## Med29, Mediator of RNA polymerase II transcription subunit 29 in Mus musculus

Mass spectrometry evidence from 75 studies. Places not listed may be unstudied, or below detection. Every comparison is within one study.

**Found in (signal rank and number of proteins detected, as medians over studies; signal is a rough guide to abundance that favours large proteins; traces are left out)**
Th2 cells  #2300 of 7200 (1 study)
pluripotent stem cells  #2500 of 7000 (1 study)
mIMCD-3 cells  #2500 of 5100 (2 studies, 2300 to 2800)
blood progenitor cells  #3600 of 8300 (1 study)
lung adenocarcinoma cells  #2900 of 5500 (1 study)
hepatoma cells  #3800 of 8600 (1 study)
embryonic stem cells  #3000 of 5000 (15 studies, middle half 2800 to 3700)
astrocytes  #3400 of 6100 (1 study)
glomerulus  #3500 of 6300 (1 study)
MutuDC cells  #3600 of 6400 (1 study)
preCFU-E bone marrow progenitors  #3000 of 4400 (1 study)
mast cells  #3800 of 6600 (1 study)
B cells  #4100 of 7500 (1 study)
pancreatic cancer cells  #4100 of 7100 (1 study)
Ba/F3 cells  #3500 of 5300 (2 studies, 3400 to 3700)
B16-F10 cells  #4200 of 7400 (1 study)
cerebellum  #3900 of 6300 (2 studies, 3700 to 4200)
CD8+ T cells  #4100 of 6900 (4 studies, 2800 to 4700)
anterior presomitic mesoderm  #4300 of 7500 (1 study)
T cells  #4400 of 7400 (1 study)
lymph node T cells  #4300 of 7000 (1 study)
somites  #4400 of 7500 (1 study)
embryonic cerebral cortex  #3700 of 5300 (1 study)
small cell lung cancer cells  #3900 of 5700 (1 study)
intestine  #4700 of 7800 (2 studies, 4300 to 5000)
cortical neurons  #4200 of 6200 (2 studies, 3700 to 4700)
posterior presomitic mesoderm  #4600 of 7400 (1 study)
ML-1 cells  #4500 of 7000 (1 study)
colon epithelial cells  #4700 of 7300 (2 studies, 4300 to 5200)
testis  #5200 of 8600 (3 studies, 4500 to 6200)
NIH-3T3 cells  #4600 of 6800 (2 studies, 4600 to 4700)
embryonic fibroblasts  #4800 of 7300 (4 studies, 2600 to 5400)
spermatocytes  #4700 of 7000 (1 study)
kidney  #4900 of 7400 (2 studies, 4600 to 5100)
cytotoxic T cells  #4600 of 6600 (1 study)
ovary  #5000 of 7900 (1 study)
peritoneal macrophages  #4700 of 6800 (1 study)
round spermatids  #4800 of 7000 (1 study)
bone marrow-derived macrophages  #5100 of 7800 (1 study)
Hepa 1-6 cells  #5400 of 7800 (1 study)
thymus  #5500 of 8000 (1 study)

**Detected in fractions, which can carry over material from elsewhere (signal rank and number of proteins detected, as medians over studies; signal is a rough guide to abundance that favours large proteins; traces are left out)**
bone marrow, cytoplasm  #2300 of 8000 (1 study)

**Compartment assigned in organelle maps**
nucleus, including nuclear pore complex  cortical neurons
nuclear pore complex/nuclear  primary neurons

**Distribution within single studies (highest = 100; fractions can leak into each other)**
cerebellum 100, hippocampus 38, cerebral cortex 30

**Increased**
primary B cells from mouse lymph nodes; activated vs naive: quantified only in Activated control (n=3)
primary CD4+ T cells from mice transduced with an empty vector; CD3/CD28 activation for 24 h vs non-stimulated, empty vector: 1.8x (n=4)
primary CD4+ T cells from mice transduced with an empty vector; CD3/CD28 activation for 48 h vs non-stimulated, empty vector: 2.1x (n=4)
EpCAM+ colonic epithelial cells sorted from distal colon of C57BL/6 mice; wild-type C. rodentium-attached cells (6 dpi) vs uninfected: 1.6x (n=3)
EpCAM+ colonic epithelial cells sorted from distal colon of C57BL/6 mice; CRM12 C. rodentium-attached cells (6 dpi) vs uninfected: 1.5x (n=3)
immortalized mouse embryonic fibroblasts; Lonp1 siRNA knockdown (48 h) vs non-targeting siRNA: quantified only in LONP1 KD (n=3)
intestinal epithelial cells isolated from the colon of mice; wild-type Citrobacter rodentium infection vs uninfected: 1.5x (n=2)
mouse MBEC4 brain microvascular endothelial cells; low arginine vs normal arginine medium, both with DMSO: 1.6x (n=3)

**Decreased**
splenic follicular B cells from mice, sorted and activated in culture with anti-IgM and IL-4 for 24 h; Myc knockout vs control: 1.8x (n=3)
mouse E14Tg2a embryonic stem cells; 2iL to serum/LIF for 3 days vs 2iL: 1.6x (n=3)
liver of mice; liver-specific Lonp1 knockout vs wild type: 2x (n=3)
sorted male germ cells from mouse testis; zygotene vs leptotene spermatocytes: 2.9x (n=3)